**NP-40 solubility of pre-existing proteins in human K562 cells two hours after 44°C heat shock versus mock shock (1 to 210 of 420)**

After a 10-minute 44°C heat shock or a 37°C mock shock, K562 cells recovered at 37°C for two hours before lysis in mild NP-40 detergent. Proteins that aggregated on heating are depleted from this soluble fraction until they are refolded or cleared.

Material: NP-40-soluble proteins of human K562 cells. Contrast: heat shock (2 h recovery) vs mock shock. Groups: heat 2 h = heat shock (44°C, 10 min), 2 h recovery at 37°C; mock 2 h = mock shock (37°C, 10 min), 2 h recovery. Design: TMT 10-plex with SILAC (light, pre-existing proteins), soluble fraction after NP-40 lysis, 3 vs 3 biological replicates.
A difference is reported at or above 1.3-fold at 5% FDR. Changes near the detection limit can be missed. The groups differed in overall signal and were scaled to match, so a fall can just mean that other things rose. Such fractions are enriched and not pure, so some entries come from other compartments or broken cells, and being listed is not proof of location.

Of 5386 proteins compared, 30 were higher and 390 lower in “heat 2 h” than in “mock 2 h”.

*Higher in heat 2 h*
RPL13 (Large ribosomal subunit protein eL13): 1.6×, q=0.004; RPL26 (Large ribosomal subunit protein uL24): 1.6×, q=0.002; RPL8 (Large ribosomal subunit protein uL2): 1.5×, q=0.02; NUCB1 (Nucleobindin-1): 1.5×, q=0.005; NOP16 (Nucleolar protein 16): 1.4×, q=0.03; RPS4X (Small ribosomal subunit protein eS4, X isoform): 1.4×, q=0.002; TMEM38B (Transmembrane protein 38B, isoform CRA_b): 1.4×, q=0.03; RPL31 (Large ribosomal subunit protein eL31): 1.4×, q=0.02; TARBP1 (tRNA (guanosine(18)-2'-O)-methyltransferase TARBP1): 1.4×, q=0.02; RPS15 (40S ribosomal protein S15): 1.4×, q=0.02; RPS3A (Small ribosomal subunit protein eS1): 1.4×, q=0.002; TTC3 (E3 ubiquitin-protein ligase TTC3): 1.4×, q=0.04; RPL4 (Large ribosomal subunit protein uL4): 1.4×, q=0.009; RPS11 (Small ribosomal subunit protein uS17): 1.4×, q=0.002; JUP (Junction plakoglobin): 1.4×, q=0.02; HMGA1 (High mobility group protein HMG-I/HMG-Y): 1.4×, q=0.002.
AIRIM (AFG2-interacting ribosome maturation factor): 1.4×, q=0.05; ATP2C1 (Calcium-transporting ATPase): 1.4×, q=0.02; RPL29 (Large ribosomal subunit protein eL29): 1.4×, q=0.006; FTL (Ferritin light chain): 1.4×, q=0.007; RPL23A (60S ribosomal protein L23a): 1.3×, q=0.002; RPL7A (Large ribosomal subunit protein eL8): 1.3×, q=0.04; RPL18 (60S ribosomal protein L18): 1.3×, q=0.04; RPL9 (Large ribosomal subunit protein uL6): 1.3×, q=0.006; RPL34 (Large ribosomal subunit protein eL34): 1.3×, q=0.006; SLC35E1 (Solute carrier family 35 member E1): 1.3×, q=0.04; NUCKS1 (Nuclear ubiquitous casein and cyclin-dependent kinase substrate 1): 1.3×, q=0.03; WDR43 (WD repeat-containing protein 43): 1.3×, q=0.007; EXOSC9 (Exosome complex component RRP45): 1.3×, q=0.008; RPL28 (Large ribosomal subunit protein eL28): 1.3×, q=0.02.

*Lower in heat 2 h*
TRAF3IP2 (E3 ubiquitin ligase TRAF3IP2): 3.4×, q=0.001; NGDN (Neuroguidin): 3.2×, q=0.01; NOM1 (Nucleolar MIF4G domain-containing protein 1): 2.9×, q=0.0003; HELLS (Helicase, lymphoid-specific, isoform CRA_b): 2.6×, q=0.002; SENP3 (Protein SENP3-EIF4A1): 2.6×, q=0.02; TUT1 (Speckle targeted PIP5K1A-regulated poly(A) polymerase): 2.5×, q=0.04; HNRNPH2 (Heterogeneous nuclear ribonucleoprotein H2): 2.5×, q=0.02; HPF1 (Histone PARylation factor 1): 2.5×, q=0.0003; TIMELESS (Protein timeless homolog): 2.3×, q=0.02; ZGPAT (Zinc finger CCCH-type with G patch domain-containing protein): 2.3×, q=0.04; SCML2 (Sex comb on midleg-like protein 2): 2.2×, q=0.02; WRN (Bifunctional 3'-5' exonuclease/ATP-dependent helicase WRN): 2.2×, q=0.0003; PMS2 (Mismatch repair endonuclease PMS2): 2.2×, q=0.01.
RRP1 (Ribosomal RNA processing protein 1 homolog A): 2.2×, q=0.002; NKRF (NF-kappa-B-repressing factor): 2.1×, q=0.0002; DNMT3B (DNA (cytosine-5)-methyltransferase 3B): 2.1×, q=0.03; INO80 (Chromatin-remodeling ATPase INO80): 2.1×, q=0.03; PRORP (Mitochondrial ribonuclease P catalytic subunit): 2.1×, q=0.004; GTF2I (General transcription factor II-I): 2.1×, q=0.0002; PWWP2A (PWWP domain-containing protein 2A): 2.1×, q=0.05; RBM19 (Probable RNA-binding protein 19): 2×, q=0.007; CWC22 (Pre-mRNA-splicing factor CWC22 homolog): 2×, q=0.0003; CDC7 (Cell division cycle 7-related protein kinase): 2×, q=0.004; USP11 (Ubiquitin carboxyl-terminal hydrolase 11): 2×, q=0.003; DBF4 (Protein DBF4 homolog A): 2×, q=0.05; UTP20 (Small subunit processome component 20 homolog): 2×, q=0.0007.
LAS1L (Ribosomal biogenesis protein LAS1L): 2×, q=0.005; ANP32E (Acidic leucine-rich nuclear phosphoprotein 32 family member E): 2×, q=0.02; DUS1L (tRNA-dihydrouridine(16/17) synthase): 2×, q=0.04; BAZ1A (Bromodomain adjacent to zinc finger domain protein 1A): 2×, q=0.0003; UTRN (Utrophin): 2×, q=0.03; DCUN1D5 (DCN1-like protein): 1.9×, q=0.001; NELFCD (Negative elongation factor C/D): 1.9×, q=0.0008; EXOSC10 (Exosome complex component 10): 1.9×, q=0.0002; SLX9 (Ribosome biogenesis protein SLX9 homolog): 1.9×, q=0.004; MATR3 (Matrin-3): 1.9×, q=0.0003; LIG3 (DNA ligase 3): 1.9×, q=0.0003; CHD1L (Chromodomain-helicase-DNA-binding protein 1-like): 1.9×, q=0.002; PARP1 (Poly [ADP-ribose] polymerase 1): 1.9×, q=0.0003.
CDK11B (Cyclin-dependent kinase 11B): 1.9×, q=0.0004; NOC4L (Nucleolar complex protein 4 homolog): 1.9×, q=0.001; PDS5A (Sister chromatid cohesion protein PDS5 homolog A): 1.9×, q=0.0003; EYA3 (Eyes absent homolog): 1.9×, q=0.006; TARDBP (TAR DNA-binding protein 43): 1.9×, q=0.0003; PRPF6 (Pre-mRNA-processing factor 6): 1.9×, q=0.0003; CTNNBL1 (Beta-catenin-like protein 1): 1.9×, q=0.003; WEE1 (Wee1-like protein kinase): 1.9×, q=0.03; KIF4A (Chromosome-associated kinesin KIF4A): 1.9×, q=0.0003; HMG20B (SWI/SNF-related matrix-associated actin-dependent regulator of chromatin subfamily E member 1-related): 1.9×, q=0.02; GTF3C1 (General transcription factor 3C polypeptide 1): 1.9×, q=0.0003; CXXC1 (CXXC-type zinc finger protein 1): 1.9×, q=0.03; DDX50 (ATP-dependent RNA helicase DDX50): 1.9×, q=0.0007.
RSF1 (Remodeling and spacing factor 1): 1.8×, q=0.02; RAD18 (E3 ubiquitin-protein ligase RAD18): 1.8×, q=0.0003; NOC2L (Nucleolar complex protein 2 homolog): 1.8×, q=0.001; PUM3 (Pumilio homolog 3): 1.8×, q=0.01; NOP14 (Nucleolar protein 14): 1.8×, q=0.0004; SMARCD2 (SMARCD2 protein): 1.8×, q=0.003; PPM1G (Protein phosphatase 1G): 1.8×, q=0.0006; RBM15 (Putative RNA-binding protein 15): 1.8×, q=0.0005; NOL9 (Polynucleotide 5'-hydroxyl-kinase NOL9): 1.8×, q=0.01; FEN1 (Flap endonuclease 1): 1.8×, q=0.0009; PRC1 (Protein regulator of cytokinesis 1): 1.8×, q=0.001; HNRNPA0 (Heterogeneous nuclear ribonucleoprotein A0): 1.8×, q=0.0008; CHD8 (Chromodomain-helicase-DNA-binding protein 8): 1.8×, q=0.02.
SETD1A (Histone-lysine N-methyltransferase SETD1A): 1.8×, q=0.004; ZNF451 (E3 SUMO-protein ligase ZNF451): 1.8×, q=0.006; ZMYM4 (Zinc finger MYM-type protein 4): 1.8×, q=0.004; HIRA (Protein HIRA): 1.7×, q=0.0008; SUGP2 (SURP and G-patch domain-containing protein 2): 1.7×, q=0.0006; SMARCB1 (SWI/SNF-related matrix-associated actin-dependent regulator of chromatin subfamily B member 1): 1.7×, q=0.01; USP48 (Ubiquitin carboxyl-terminal hydrolase 48): 1.7×, q=0.001; PCGF1 (Polycomb group RING finger protein 1): 1.7×, q=0.03; HMCES (Embryonic stem cell-specific 5-hydroxymethylcytosine-binding protein): 1.7×, q=0.003; PPIG (Peptidyl-prolyl cis-trans isomerase G): 1.7×, q=0.0006; TOPBP1 (DNA topoisomerase 2-binding protein 1): 1.7×, q=0.002; MLF2 (Myeloid leukemia factor 2): 1.7×, q=0.02; LIN54 (Protein lin-54 homolog): 1.7×, q=0.03.
GTF3C3 (General transcription factor 3C polypeptide 3): 1.7×, q=0.01; TFCP2 (Alpha-globin transcription factor CP2): 1.7×, q=0.02; RBM5 (RNA-binding protein 5): 1.7×, q=0.004; PAF1 (RNA polymerase II-associated factor 1 homolog): 1.7×, q=0.0009; SMARCA5 (SWI/SNF-related matrix-associated actin-dependent regulator of chromatin subfamily A member 5): 1.7×, q=0.0007; NAB2 (NGFI-A-binding protein 2): 1.7×, q=0.008; VRK1 (Serine/threonine-protein kinase VRK1): 1.7×, q=0.0003; UTP25 (U3 small nucleolar RNA-associated protein 25 homolog): 1.7×, q=0.003; ZNF318 (Zinc finger protein 318): 1.7×, q=0.008; SON (Protein SON): 1.7×, q=0.0004; SRBD1 (S1 RNA-binding domain-containing protein 1): 1.7×, q=0.01; URB1 (Nucleolar pre-ribosomal-associated protein 1): 1.7×, q=0.005; HNRNPH3 (Heterogeneous nuclear ribonucleoprotein H3): 1.7×, q=0.001.
POLE (DNA polymerase): 1.7×, q=0.001; CHD7 (Chromodomain-helicase-DNA-binding protein 7): 1.7×, q=0.003; FANCD2 (Fanconi anemia group D2 protein): 1.7×, q=0.001; PES1 (Pescadillo homolog): 1.7×, q=0.0004; ZMYM3 (Zinc finger MYM-type protein 3): 1.7×, q=0.004; CDC45 (Cell division control protein 45 homolog): 1.7×, q=0.0006; XRCC5 (X-ray repair cross-complementing protein 5): 1.7×, q=0.0006; UBN2 (Ubinuclein-2): 1.7×, q=0.01; RBM12B (RNA-binding protein 12B): 1.7×, q=0.0005; QSER1 (Glutamine and serine-rich protein 1): 1.7×, q=0.03; MBTD1 (MBT domain-containing protein 1): 1.7×, q=0.004; UHRF1 (E3 ubiquitin-protein ligase UHRF1): 1.6×, q=0.001; PUS1 (tRNA pseudouridine synthase): 1.6×, q=0.0006.
ESF1 (ESF1 homolog): 1.6×, q=0.007; KIN (DNA/RNA-binding protein KIN17): 1.6×, q=0.0006; CDC73 (Parafibromin): 1.6×, q=0.0009; PNKP (Bifunctional polynucleotide phosphatase/kinase): 1.6×, q=0.005; ACTR5 (Actin-related protein 5): 1.6×, q=0.04; SLIRP (SRA stem-loop-interacting RNA-binding protein, mitochondrial): 1.6×, q=0.003; ZC3H11A (Zinc finger CCCH domain-containing protein 11A): 1.6×, q=0.0004; HNRNPM (Heterogeneous nuclear ribonucleoprotein M): 1.6×, q=0.0006; RRP12 (RRP12-like protein): 1.6×, q=0.0006; CLP1 (Polyribonucleotide 5'-hydroxyl-kinase Clp1): 1.6×, q=0.03; KIFC1 (Kinesin-like protein KIFC1): 1.6×, q=0.001; RAVER1 (Ribonucleoprotein PTB-binding 1): 1.6×, q=0.0007; PRPF40A (Pre-mRNA-processing factor 40 homolog A): 1.6×, q=0.0009.
GNL3 (Guanine nucleotide-binding protein-like 3): 1.6×, q=0.004; SMARCA4 (SWI/SNF-related matrix-associated actin-dependent regulator of chromatin subfamily A member 4): 1.6×, q=0.001; PBRM1 (Protein polybromo-1): 1.6×, q=0.01; TRIM27 (Zinc finger protein RFP): 1.6×, q=0.04; ARID3A (AT-rich interactive domain-containing protein 3A): 1.6×, q=0.004; RIF1 (Telomere-associated protein RIF1): 1.6×, q=0.0007; UBR1 (E3 ubiquitin-protein ligase UBR1): 1.6×, q=0.03; NOL8 (Nucleolar protein 8): 1.6×, q=0.04; TTLL12 (Tubulin--tyrosine ligase-like protein 12): 1.6×, q=0.0006; NIPBL (Nipped-B-like protein): 1.6×, q=0.002; RBM4 (RNA-binding protein 4): 1.6×, q=0.005; NPAT (Protein NPAT): 1.6×, q=0.05; RBM14 (RNA-binding protein 14): 1.6×, q=0.001.
ABT1 (Activator of basal transcription 1): 1.6×, q=0.02; CRNKL1 (Crooked neck-like protein 1): 1.6×, q=0.001; AKAP8L (A-kinase anchor protein 8-like): 1.6×, q=0.003; KPNA2 (Importin subunit alpha-1): 1.6×, q=0.0006; TRNAU1AP (tRNA selenocysteine 1-associated protein 1): 1.6×, q=0.03; TFIP11 (Tuftelin-interacting protein 11): 1.6×, q=0.0006; RTN4IP1 (NAD(P)H oxidoreductase RTN4IP1, mitochondrial): 1.6×, q=0.003; SMARCA2 (SWI/SNF-related matrix-associated actin-dependent regulator of chromatin subfamily A member 2): 1.6×, q=0.001; POLB (DNA polymerase beta): 1.6×, q=0.02; RBMX2 (RNA-binding motif protein, X-linked 2): 1.6×, q=0.03; NFRKB (Nuclear factor related to kappa-B-binding protein): 1.6×, q=0.05; PRPF39 (Pre-mRNA-processing factor 39): 1.6×, q=0.02; TAF6 (Transcription initiation factor TFIID subunit 6): 1.6×, q=0.01.
MSH6 (DNA mismatch repair protein Msh6): 1.6×, q=0.0009; ZNHIT6 (Box C/D snoRNA protein 1): 1.6×, q=0.002; FANCI (Fanconi anemia group I protein): 1.6×, q=0.0005; NCBP3 (Nuclear cap-binding protein subunit 3): 1.6×, q=0.003; ERAL1 (GTPase Era, mitochondrial): 1.5×, q=0.02; TCEB3 (Transcription elongation factor B (SIII), polypeptide 3 (110kDa, elongin A), isoform CRA_a): 1.5×, q=0.001; YTHDC1 (YTH domain-containing protein 1): 1.5×, q=0.008; DDX41 (Probable ATP-dependent RNA helicase DDX41): 1.5×, q=0.0008; SMCHD1 (Structural maintenance of chromosomes flexible hinge domain-containing protein 1): 1.5×, q=0.004; RNGTT (mRNA-capping enzyme): 1.5×, q=0.002; DIAPH3 (Protein diaphanous homolog 3): 1.5×, q=0.004; GPATCH4 (G patch domain-containing protein 4): 1.5×, q=0.05; ADNP (Activity-dependent neuroprotector homeobox protein): 1.5×, q=0.001.
PAXBP1 (PAX3- and PAX7-binding protein 1): 1.5×, q=0.0007; PRPF31 (U4/U6 small nuclear ribonucleoprotein Prp31): 1.5×, q=0.001; XPC (DNA repair protein complementing XP-C cells): 1.5×, q=0.003; BPTF (Nucleosome-remodeling factor subunit BPTF): 1.5×, q=0.004; ARID3B (AT-rich interactive domain-containing protein 3B): 1.5×, q=0.02; DDX5 (Probable ATP-dependent RNA helicase DDX5): 1.5×, q=0.001; RBM28 (RNA-binding protein 28): 1.5×, q=0.006; PDCD11 (Protein RRP5 homolog): 1.5×, q=0.02; GOLPH3L (Golgi phosphoprotein 3-like): 1.5×, q=0.003; SUPT16H (FACT complex subunit SPT16): 1.5×, q=0.0006; AKAP17A (A-kinase anchor protein 17A): 1.5×, q=0.03; NONO (Non-POU domain-containing octamer-binding protein): 1.5×, q=0.001; HEATR1 (HEAT repeat-containing protein 1): 1.5×, q=0.003.
KANSL2 (KAT8 regulatory NSL complex subunit 2): 1.5×, q=0.04; SMARCAD1 (SWI/SNF-related matrix-associated actin-dependent regulator of chromatin subfamily A containing DEAD/H box 1): 1.5×, q=0.002; RBM39 (RNA-binding protein 39): 1.5×, q=0.002; PPIL2 (RING-type E3 ubiquitin-protein ligase PPIL2): 1.5×, q=0.003; WRNIP1 (ATPase WRNIP1): 1.5×, q=0.001; TST (Thiosulfate sulfurtransferase): 1.5×, q=0.02; CBFA2T3 (Protein CBFA2T3): 1.5×, q=0.003; SPEN (Msx2-interacting protein): 1.5×, q=0.006; BYSL (Bystin): 1.5×, q=0.0006; POLR1E (DNA-directed RNA polymerase I subunit RPA49): 1.5×, q=0.002; MORC2 (ATPase MORC2): 1.5×, q=0.01.

Nucleolar and ribosome-biogenesis factors (NGDN, NOM1, RRP1, UTP20, LAS1L, RRP12) and chromatin or replication proteins (HELLS, TIMELESS, CDC7, DBF4, INO80) remain less soluble. Many cytosolic ribosomal proteins are up to about 1.6-fold more soluble. BRD4 is only mildly reduced at this point.